== Protein abundance in Mycobacterium abscessus grown in synthetic cystic fibrosis sputum medium (rows 1–265 of 2659) ==

Mycobacterium abscessus (reference strain ATCC 19977) was grown for 48 hours in synthetic cystic fibrosis medium, a defined medium that mimics the nutrients in cystic fibrosis sputum. Under these conditions the bacteria tend to form submerged biofilms. Cells, including any film-associated growth, were pelleted, washed and analysed as whole-cell lysates.

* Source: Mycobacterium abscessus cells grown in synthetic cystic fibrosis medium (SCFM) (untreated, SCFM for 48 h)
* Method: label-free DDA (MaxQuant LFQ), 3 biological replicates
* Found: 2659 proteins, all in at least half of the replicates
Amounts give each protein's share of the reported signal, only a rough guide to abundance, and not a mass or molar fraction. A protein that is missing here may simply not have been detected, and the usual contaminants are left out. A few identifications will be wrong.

rank,gene,accession,name,amount (%),seen in
1,groEL,B1MHS6,Chaperonin GroEL,8.4,3/3
2,groES,B1MG61,Co-chaperonin GroES,2.1,3/3
3,MAB_4744c,B1MM27,DSBA oxidoreductase,1.5,3/3
4,tuf,B1MGH7,Elongation factor Tu,1.4,3/3
5,ilvC,B1MDS8,Ketol-acid reductoisomerase (NADP(+)),0.96,3/3
6,MAB_2824c,B1MCD2,Putative integration host factor (MihF),0.94,3/3
7,dnaK,B1MIX5,Chaperone protein DnaK,0.87,3/3
8,katG,B1MBD0,Catalase-peroxidase,0.84,3/3
9,MAB_4743c,B1MM26,Putative dehydrogenase/reductase,0.78,3/3
10,rplL,B1MH69,Large ribosomal subunit protein bL12,0.71,3/3
11,MAB_3292c,B1MDP9,DNA-binding protein HU homolog,0.65,3/3
12,MAB_2779c,B1MC87,Glyceraldehyde-3-phosphate dehydrogenase,0.63,3/3
13,MAB_0127c,B1MEG3,Ferritin,0.62,3/3
14,MAB_1330,B1MLJ1,L-glutamate gamma-semialdehyde dehydrogenase,0.62,3/3
15,MAB_3100,B1MD56,Alanine dehydrogenase,0.61,3/3
16,atpD,B1MLW2,ATP synthase subunit beta,0.59,3/3
17,MAB_3649,B1MFB7,aldehyde dehydrogenase (NAD(+)),0.56,3/3
18,MAB_3467c,B1MET7,18 kDa antigen (HSP 16.7),0.55,3/3
19,atpA,B1MLW0,ATP synthase subunit alpha,0.55,3/3
20,MAB_2312,B1MAX2,UspA domain-containing protein,0.5,3/3
21,MAB_4595c,B1ML19,Putative Mce family protein,0.47,3/3
22,MAB_0351,B1MFQ0,Catalase,0.47,3/3
23,sucC,B1MJJ0,Succinate--CoA ligase [ADP-forming] subunit beta,0.46,3/3
24,MAB_0177,B1MEL3,Antigen 85-A/B/C,0.44,3/3
25,fumC,B1MKP6,Fumarate hydratase class II,0.44,3/3
26,MAB_3362c,B1MDW9,Electron transfer flavoprotein alpha-subunit FixB,0.42,3/3
27,MAB_3646c,B1MFB4,L-lysine 6-transaminase,0.42,3/3
28,MAB_2017,B1MP48,Cell wall synthesis protein Wag31,0.42,3/3
29,alaS,B1MCF9,Alanine--tRNA ligase,0.4,3/3
30,tsf,B1MDF1,Elongation factor Ts,0.39,3/3
31,MAB_0176,B1MEL2,Antigen 85-A,0.38,3/3
32,MAB_3643,B1MFB1,biotin carboxylase,0.36,3/3
33,MAB_4203,B1MIQ5,Putative aldehyde dehydrogenase,0.35,3/3
34,MAB_1933c,B1MNW5,Glutamine synthetase,0.34,3/3
35,MAB_0115c,B1MEF1,HTH cro/C1-type domain-containing protein,0.33,3/3
36,rpsS,B1MGE6,Small ribosomal subunit protein uS19,0.32,3/3
37,rpsF,B1MMI2,Small ribosomal subunit protein bS6,0.31,3/3
38,MAB_4715c,B1MLD8,Pyridoxamine 5-phosphate oxidase putative domain-containing protein,0.31,3/3
39,rpsD,B1MGA0,Small ribosomal subunit protein uS4,0.29,3/3
40,rpoA,B1MG99,DNA-directed RNA polymerase subunit alpha,0.29,3/3
41,MAB_4608,B1ML32,3-oxoacyl-[acyl-carrier-protein] synthase 1 KasA,0.29,3/3
42,tpx,B1MKT6,Thiol peroxidase,0.29,3/3
43,pnp,B1MD62,Polyribonucleotide nucleotidyltransferase,0.28,3/3
44,sucD,B1MJJ1,Succinate--CoA ligase,0.28,3/3
45,ribBA,B1MCA4,Riboflavin biosynthesis protein RibBA,0.28,3/3
46,rpsI,B1MG80,30S ribosomal protein S9,0.27,3/3
47,MAB_2373,B1MB33,Putative mannose-specific lectin,0.27,3/3
48,MAB_1572,B1MMU5,DSBA-like thioredoxin domain-containing protein,0.27,3/3
49,MAB_4111c,B1MIG3,Putative epimerase/dehydratase,0.26,3/3
50,rpsK,B1MGA1,Small ribosomal subunit protein uS11,0.26,3/3
51,MAB_1178c,B1MKH4,Protein PS1,0.26,3/3
52,MAB_1192c,B1MKI8,Probable acyl-CoA thiolase,0.26,3/3
53,car,B1MLD7,Carboxylic acid reductase,0.26,3/3
54,rplD,B1MGE9,50S ribosomal protein L4,0.26,3/3
55,MAB_3471,B1MEU1,Succinate-semialdehyde dehydrogenase,0.25,3/3
56,MAB_2403,B1MB63,FHA domain-containing protein,0.25,3/3
57,MAB_2489,B1MBE9,UspA domain-containing protein,0.25,3/3
58,MAB_0851,B1MIC3,3-hydroxyacyl-CoA dehydrogenase,0.25,3/3
59,MAB_1945c,B1MNX6,Dihydrolipoamide acetyltransferase component of pyruvate dehydrogenase complex,0.25,3/3
60,rpsA,B1MAV6,30S ribosomal protein S1,0.25,3/3
61,eno,B1MKG1,Enolase,0.24,3/3
62,rplJ,B1MH70,Large ribosomal subunit protein uL10,0.24,3/3
63,MAB_3363c,B1MDX0,Electron transfer flavoprotein beta-subunit FixA,0.24,3/3
64,MAB_4208,B1MIR0,Putative succinate-semialdehyde dehydrogenase,0.24,3/3
65,lprG,B1MCB4,Lipoarabinomannan carrier protein LprG,0.23,3/3
66,MAB_0416c,B1MFW5,Putative Crp/Fnr-family transriptional regulator,0.23,3/3
67,metE,B1ML47,5-methyltetrahydropteroyltriglutamate--homocysteine methyltransferase,0.22,3/3
68,rpoC,B1MH61,DNA-directed RNA polymerase subunit beta',0.22,3/3
69,tal,B1MC68,Transaldolase,0.21,3/3
70,MAB_3686c,B1MG15,Isocitrate dehydrogenase,0.21,3/3
71,MAB_2413c,B1MB73,"6-phosphogluconate dehydrogenase, decarboxylating",0.21,3/3
72,MAB_4604c,B1ML28,Putative short-chain dehydrogenase/reductase,0.2,3/3
73,MAB_0062,B1ME98,Pyridine nucleotide-disulphide oxidoreductase family,0.2,3/3
74,fusA,B1MGH8,Elongation factor G,0.2,3/3
75,MAB_0218c,B1MEQ4,Type 2A encapsulin shell protein SrpI-like domain-containing protein,0.2,3/3
76,serC,B1MJ64,Phosphoserine aminotransferase,0.2,3/3
77,MAB_1689,B1MN62,Probable daunorubicin resistance ABC transporter ATP-binding subunit DrrA,0.2,3/3
78,MAB_3897c,B1MH90,MaoC-like domain-containing protein,0.19,3/3
79,glyA,B1MKN2,Serine hydroxymethyltransferase,0.19,3/3
80,MAB_0118c,B1MEF4,Superoxide dismutase,0.19,3/3
81,rpsP,B1MDI6,Small ribosomal subunit protein bS16,0.19,3/3
82,rpsM,B1MGA2,Small ribosomal subunit protein uS13,0.19,3/3
83,MAB_2730,B1MC38,Aconitate hydratase,0.19,3/3
84,MAB_2759,B1MC67,transketolase,0.19,3/3
85,MAB_0768,B1MI42,AB hydrolase-1 domain-containing protein,0.19,3/3
86,MAB_0025,B1ME63,Peptidyl-prolyl cis-trans isomerase,0.18,3/3
87,MAB_0368,B1MFR7,Short-chain dehydrogenase/reductas,0.18,3/3
88,rpsE,B1MGC5,Small ribosomal subunit protein uS5,0.18,3/3
89,MAB_4127c,B1MIH9,Dihydrolipoyl dehydrogenase,0.18,3/3
90,purL,B1MHY1,Phosphoribosylformylglycinamidine synthase subunit PurL,0.17,3/3
91,rplR,B1MGC6,50S ribosomal protein L18,0.17,3/3
92,nusG,B1MH87,Transcription termination/antitermination protein NusG,0.17,3/3
93,rpsQ,B1MGE1,30S ribosomal protein S17,0.17,3/3
94,MAB_4538c,B1MKW2,Putative acyl-CoA dehydrogenase FadE,0.17,3/3
95,clpP,B1MMV4,ATP-dependent Clp protease proteolytic subunit,0.17,3/3
96,rplU,B1MMY3,Large ribosomal subunit protein bL21,0.17,3/3
97,rplQ,B1MG98,Large ribosomal subunit protein bL17,0.17,3/3
98,atpG,B1MLW1,ATP synthase gamma chain,0.17,3/3
99,rpsC,B1MGE4,Small ribosomal subunit protein uS3,0.16,3/3
100,MAB_4254c,B1MIV6,Fructose-bisphosphate aldolase,0.16,3/3
101,rplN,B1MGD7,Large ribosomal subunit protein uL14,0.16,3/3
102,rplW,B1MGE8,Large ribosomal subunit protein uL23,0.16,3/3
103,MAB_3124,B1MD80,Probable enoyl-CoA hydratase,0.16,3/3
104,rplB,B1MGE7,Large ribosomal subunit protein uL2,0.16,3/3
105,acpP,B1MNR0,Acyl carrier protein,0.16,3/3
106,MAB_1884c,B1MNR6,Pyruvate dehydrogenase E1 component,0.16,3/3
107,MAB_4083c,B1MID5,Heparin-binding hemagglutinin (Adhesin),0.15,3/3
108,rplS,B1MDI1,Large ribosomal subunit protein bL19,0.15,3/3
109,rplP,B1MGE3,Large ribosomal subunit protein uL16,0.15,3/3
110,MAB_1185c,B1MKI1,Probable enoyl-CoA hydratase,0.15,3/3
111,MAB_0850,B1MIC2,Probable acyl-coa thiolase FadA,0.15,3/3
112,rplY,B1MKD9,50S ribosomal protein L25,0.15,3/3
113,MAB_2726c,B1MC34,MoxR family ATPase,0.15,3/3
114,MAB_1384,B1MLP3,Probable malate dehydrogenase,0.15,3/3
115,MAB_4207,B1MIQ9,4-aminobutyrate aminotransferase (GabT),0.15,3/3
116,MAB_4898c,B1MMI1,Single-stranded DNA-binding protein,0.15,3/3
117,tig,B1MMV3,Trigger factor,0.15,3/3
118,pdxS,B1MCK0,Pyridoxal 5-phosphate synthase subunit PdxS,0.15,3/3
119,rpoB,B1MH62,DNA-directed RNA polymerase subunit beta,0.15,3/3
120,MAB_2473c,B1MBD3,N-acetyltransferase domain-containing protein,0.14,3/3
121,rplX,B1MGD6,Large ribosomal subunit protein uL24,0.14,3/3
122,clpB,B1MIW7,Chaperone protein ClpB,0.14,3/3
123,MAB_3528c,B1MEZ8,ATP-binding protein,0.14,3/3
124,rpsL,B1MGI0,Small ribosomal subunit protein uS12,0.14,3/3
125,gcvP,B1MB67,Glycine dehydrogenase (decarboxylating),0.14,3/3
126,metK,B1MCC8,S-adenosylmethionine synthase,0.14,3/3
127,rpmC,B1MGE2,Large ribosomal subunit protein uL29,0.14,3/3
128,ahcY,B1MF64,Adenosylhomocysteinase,0.14,3/3
129,MAB_3590c,B1MF59,histidine kinase,0.14,3/3
130,rplI,B1MMH9,Large ribosomal subunit protein bL9,0.14,3/3
131,MAB_1506c,B1MMN0,MaoC-like domain-containing protein,0.14,3/3
132,MAB_4916c,B1MMJ9,Dihydrolipoamide acetyltransferase component of pyruvate dehydrogenase complex,0.13,3/3
133,rplK,B1MH86,Large ribosomal subunit protein uL11,0.13,3/3
134,MAB_3618c,B1MF86,Probable acyl-CoA dehydrogenase FadE,0.13,3/3
135,MAB_0170,B1MEK6,UDP-galactopyranose mutase (Glf),0.13,3/3
136,pgk,B1MC86,Phosphoglycerate kinase,0.13,3/3
137,MAB_2929c,B1MCN6,Uricase,0.13,3/3
138,MAB_4588c,B1ML12,Probable enoyl-CoA hydratase/isomerase,0.13,3/3
139,MAB_3354,B1MDW1,Probable acyl-[acyl-carrier protein] desaturase DesA1,0.13,3/3
140,MAB_1196,B1MKJ2,Proline-rich antigen (36 kDa antigen),0.13,3/3
141,MAB_0126c,B1MEG2,Ferritin,0.13,3/3
142,MAB_4806c,B1MM89,LysM domain-containing protein,0.13,3/3
143,MAB_4095c,B1MIE7,isocitrate lyase,0.13,3/3
144,MAB_4204,B1MIQ6,Amine oxidase,0.13,3/3
145,frr,B1MDE3,Ribosome-recycling factor,0.12,3/3
146,MAB_0546,B1MGW1,Probable ATP-dependent Clp protease ATP-binding subunit,0.12,3/3
147,gyrA,B1ME58,DNA gyrase subunit A,0.12,3/3
148,greA,B1MKJ7,Transcription elongation factor GreA,0.12,3/3
149,MAB_3675,B1MG04,Succinate dehydrogenase flavoprotein subunit,0.12,3/3
150,grpE,B1MIX4,Protein GrpE,0.12,3/3
151,MAB_0954,B1MJ90,Peptidyl-prolyl cis-trans isomerase,0.12,3/3
152,acsA,B1MFX4,Acetyl-coenzyme A synthetase,0.12,3/3
153,MAB_2431c,B1MB91,Possible luciferase-like oxidoreductase,0.12,3/3
154,MAB_4184c,B1MIN6,Superoxide dismutase,0.12,3/3
155,MAB_3429,B1ME36,Putative integral membrane protein,0.12,3/3
156,MAB_1361c,B1MLM0,Putative O-methyltransferase MAB_1361c,0.12,3/3
157,MAB_4657c,B1ML81,Putative short-chain dehydrogenase/reductase,0.12,3/3
158,rpsB,B1MDF2,Small ribosomal subunit protein uS2,0.12,3/3
159,MAB_1046c,B1MJI0,Hypothetical cobalamin synthesis protein P47K/CobW,0.12,3/3
160,MAB_2871c,B1MCH9,Secreted protein,0.12,3/3
161,MAB_4437,B1MK00,Probable acyl-CoA dehydrogenase FadE,0.12,3/3
162,rplT,B1MAY3,Large ribosomal subunit protein bL20,0.12,3/3
163,gpmA,B1MHP2,"2,3-bisphosphoglycerate-dependent phosphoglycerate mutase",0.12,3/3
164,MAB_0039c,B1ME77,FHA domain-containing protein,0.12,3/3
165,MAB_1569,B1MMU2,DUF5130 domain-containing protein,0.12,3/3
166,MAB_1189c,B1MKI5,Probable methylmalonic acid semialdehyde dehydrogenase MmsA,0.12,3/3
167,MAB_1479,B1MLY8,Possible thiamineS,0.11,3/3
168,rplO,B1MGC3,Large ribosomal subunit protein uL15,0.11,3/3
169,MAB_1932c,B1MNW4,Probable chaperone protein HchA (Hsp31),0.11,3/3
170,rplF,B1MGC7,Large ribosomal subunit protein uL6,0.11,3/3
171,rplC,B1MGF0,50S ribosomal protein L3,0.11,3/3
172,MAB_3404c,B1ME11,Ribonucleoside-diphosphate reductase subunit beta,0.11,3/3
173,MAB_3891c,B1MH84,"Probable transcriptional regulator, LuxR family",0.11,3/3
174,MAB_3591c,B1MF60,DNA-binding response regulator MtrA,0.11,3/3
175,MAB_1187c,B1MKI3,Probable enoyl-CoA hydratase,0.11,3/3
176,MAB_3304c,B1MDR1,D-3-phosphoglycerate dehydrogenase,0.11,3/3
177,MAB_0545,B1MGW0,Protein lsr2,0.11,3/3
178,MAB_2692c,B1MC01,Nitroreductase,0.11,3/3
179,pepA,B1MNX9,Probable cytosol aminopeptidase,0.11,3/3
180,MAB_0487,B1MGQ2,Probable cold shock protein A (CspA),0.11,3/3
181,panB,B1MNU8,3-methyl-2-oxobutanoate hydroxymethyltransferase,0.11,3/3
182,MAB_4094c,B1MIE6,Probable 3-hydroxybutyryl-CoA dehydrogenase,0.11,3/3
183,MAB_1920,B1MNV2,Probable glutamine synthetase,0.11,3/3
184,ettA,B1MMT3,Energy-dependent translational throttle protein EttA,0.11,3/3
185,fabH,B1MKD7,Beta-ketoacyl-[acyl-carrier-protein] synthase III,0.11,3/3
186,MAB_3239c,B1MDJ6,Probable nitrogen regulatory protein P-II,0.11,3/3
187,MAB_1030,B1MJG4,Uncharacterized protein,0.11,3/3
188,atpC,B1MLW3,ATP synthase epsilon chain,0.11,3/3
189,rpsO,B1MD64,Small ribosomal subunit protein uS15,0.11,3/3
190,leuB,B1MDR0,3-isopropylmalate dehydrogenase,0.11,3/3
191,MAB_3896c,B1MH89,UPF0336 protein MAB_3896c,0.11,3/3
192,MAB_2718c,B1MC26,Band 7 domain-containing protein,0.11,3/3
193,guaB,B1MG50,Inosine-5-monophosphate dehydrogenase,0.11,3/3
194,rplV,B1MGE5,Large ribosomal subunit protein uL22,0.11,3/3
195,MAB_4088c,B1MIE0,Possible mycolic acid synthase UmaA1,0.11,3/3
196,rpsT,B1MN07,Small ribosomal subunit protein bS20,0.11,3/3
197,MAB_1978c,B1MP09,Probable long-chain-fatty-acid--CoA ligase FadD,0.11,3/3
198,MAB_1877c,B1MNQ9,3-oxoacyl-[acyl-carrier-protein] synthase 1 KasA,0.1,3/3
199,MAB_0944,B1MJ80,Citrate synthase,0.1,3/3
200,MAB_3527,B1MEZ7,"Putative transcriptional regulator, TetR family",0.1,3/3
201,MAB_0699c,B1MHX4,Probable 29 kDa antigen CFP29 (Bacteriocin CFP29),0.1,3/3
202,MAB_3631,B1MF99,Probable propionyl-CoA carboxylase beta chain 5 AccD5,0.1,3/3
203,rpmI,B1MAY2,Large ribosomal subunit protein bL35,0.1,3/3
204,MAB_3912,B1MHA5,Nucleotide-binding protein MAB_3912,0.1,3/3
205,MAB_0676c,B1MHV1,Hypothetical HIT-like (Histidine triad) protein,0.1,3/3
206,MAB_1528c,B1MMQ2,Probable oxidoreductase,0.1,3/3
207,glcB,B1MB69,Malate synthase G,0.099,3/3
208,MAB_p02,B1MAD5,Uncharacterized protein,0.099,2/3
209,MAB_1463,B1MLX2,Probable acetyl-CoA acetyltransferase FadA,0.098,3/3
210,MAB_1594,B1MMW7,"Probable ferredoxin oxidoreductase, alpha subunit",0.098,3/3
211,MAB_0305,B1MFK4,Putative aminotransferase,0.097,3/3
212,MAB_1197,B1MKJ3,Probable cystathionine gamma-synthase (CGS),0.097,3/3
213,MAB_4735,B1MM18,Putative starvation-induced DNA protecting protein/Ferritin and Dps,0.097,3/3
214,atpFH,B1MLV9,ATP synthase subunit b-delta,0.097,3/3
215,MAB_3641,B1MFA9,Sulfurtransferase,0.096,3/3
216,topA,B1MGQ4,DNA topoisomerase 1,0.096,3/3
217,MAB_1961,B1MNZ2,cytochrome-c oxidase,0.096,3/3
218,MAB_1393c,B1MLQ2,Multifunctional 2-oxoglutarate metabolism enzyme,0.095,3/3
219,MAB_4239,B1MIU1,Putative pyridoxamine 5-phosphate oxidase,0.095,3/3
220,MAB_0065c,B1MEA1,Probable acyl-CoA dehydrogenase (FadE),0.095,3/3
221,MAB_2723c,B1MC31,3-oxoacyl-[ACP] reductase (MabA),0.094,3/3
222,MAB_0568,B1MGY2,Putative CarD-like transcriptional regulator,0.094,3/3
223,rplA,B1MH85,Large ribosomal subunit protein uL1,0.094,3/3
224,MAB_3583c,B1MF52,Sigma 54 modulation/S30EA ribosomal protein C-terminal domain-containing protein,0.092,3/3
225,MAB_4940,B1MMM3,Thioredoxin reductase,0.092,3/3
226,MAB_0179,B1MEL5,Probable fatty-acid-CoA ligase FadD,0.092,3/3
227,MAB_1585,B1MMV8,Putative acetyltransferase,0.091,3/3
228,MAB_4205,B1MIQ7,UspA domain-containing protein,0.091,3/3
229,MAB_3067c,B1MD24,35 kDa protein,0.09,3/3
230,MAB_2304c,B1MAW4,DUF5078 domain-containing protein,0.09,3/3
231,MAB_4443,B1MK06,Probable 3-oxoacyl-[acyl-carrier protein] reductase,0.09,3/3
232,MAB_2627c,B1MBT6,Possible two-component response regulatory protein,0.09,3/3
233,rpmD,B1MGC4,Large ribosomal subunit protein uL30,0.089,3/3
234,MAB_1298c,B1MLF9,FHA domain-containing protein,0.089,3/3
235,prs,B1MKE3,Ribose-phosphate pyrophosphokinase,0.089,3/3
236,MAB_4617,B1ML41,Methylcitrate dehydratase family (MmgE/PrpD),0.088,3/3
237,MAB_2722c,B1MC30,Enoyl-[acyl-carrier-protein] reductase,0.088,3/3
238,pgl,B1MC71,6-phosphogluconolactonase,0.088,3/3
239,MAB_1251c,B1MKP7,"Fructose-1,6-bisphosphatase",0.088,3/3
240,MAB_2916,B1MCM3,Peptidase M28 domain-containing protein,0.086,3/3
241,MAB_0972,B1MJA8,Putative aldehyde dehydrogenase,0.086,3/3
242,MAB_3531,B1MF01,Probable ATP-dependent DEAD-box RNA helicase,0.086,3/3
243,coaX,B1MGV8,Type III pantothenate kinase,0.086,3/3
244,gyrB,B1ME45,DNA gyrase subunit B,0.086,3/3
245,MAB_1684,B1MN57,Diaminobutyrate--2-oxoglutarate aminotransferase,0.086,3/3
246,MAB_2436,B1MB96,Alanine and proline-rich secreted protein Apa,0.085,3/3
247,MAB_0567c,B1MGY1,Putative lipoprotein lpqE,0.085,3/3
248,MAB_0180,B1MEL6,Polyketide synthase PKS13,0.084,3/3
249,MAB_4941,B1MMM4,Thioredoxin,0.084,3/3
250,efp,B1MCE5,Elongation factor P,0.084,3/3
251,MAB_4548,B1MKX2,Probable O-methyltransferase,0.083,3/3
252,rpsJ,B1MGF1,Small ribosomal subunit protein uS10,0.083,3/3
253,bipA,B1MLH1,50S ribosomal subunit assembly factor BipA,0.083,3/3
254,fgd,B1MIT2,F420-dependent glucose-6-phosphate dehydrogenase,0.082,3/3
255,MAB_4296c,B1MJL2,Transmembrane protein,0.082,3/3
256,MAB_1704c,B1MN77,1-aminocyclopropane-1-carboxylate deaminase,0.082,3/3
257,MAB_3693c,B1MG22,Possible oxidoreductase,0.082,3/3
258,MAB_1033,B1MJG7,DNA ligase (ATP),0.082,3/3
259,rplM,B1MG81,Large ribosomal subunit protein uL13,0.082,3/3
260,coaBC,B1MCC9,Coenzyme A biosynthesis bifunctional protein CoaBC,0.082,3/3
261,MAB_2221,B1MAN1,Putative pyridoxamine 5-phosphate oxidase-related protein,0.081,3/3
262,rpsR.2,B1MFN0,30S ribosomal protein S18,0.08,3/3
263,chdC,B1MCU1,Coproheme decarboxylase,0.08,3/3
264,MAB_3550c,B1MF20,Uncharacterized protein,0.08,3/3
265,MAB_3046,B1MD03,DNA repair ATPase,0.079,3/3

The chaperonin GroEL and its partner GroES lead the list, followed by elongation factor Tu, DnaK, ribosomal proteins and central metabolic enzymes, as expected for a growing bacterium. Oxidative stress defences (catalase-peroxidase KatG, a second catalase, thiol peroxidase) and ferritin are also abundant, as are the mycolyltransferases of the antigen 85 complex, which build the mycobacterial cell envelope.